**Gallus gallus Uncharacterized protein (CTNNA1)**

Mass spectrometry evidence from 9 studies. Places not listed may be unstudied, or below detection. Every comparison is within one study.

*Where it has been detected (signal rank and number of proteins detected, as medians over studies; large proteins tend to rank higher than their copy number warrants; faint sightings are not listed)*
* chondrogenic micromass culture  rank 420 of 5900 (1 study)
* bursa of Fabricius (Gallus gallus with Reticuloendotheliosis virus)  rank 580 of 5600 (1 study)
* midbrain  rank 670 of 5800 (1 study)
* embryonic fibroblasts  rank 470 of 2300 (1 study)
* liver  rank 680 of 3300 (2 studies, 590 to 760)
* skeletal muscle  rank 510 of 1000 (1 study)
* brain  rank 2400 of 6300 (1 study)
* DT40 cells  rank 2800 of 5100 (2 studies, 2500 to 3100)

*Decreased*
* day 15 vs day 1 of chondrogenic culture [chondrogenic micromass cultures from chicken embryonic limb bud chondroprogenitor cells]: 2.9-fold (n=3)
* day 6 vs day 1 of chondrogenic culture [chondrogenic micromass cultures from chicken embryonic limb bud chondroprogenitor cells]: 2.6-fold (n=3)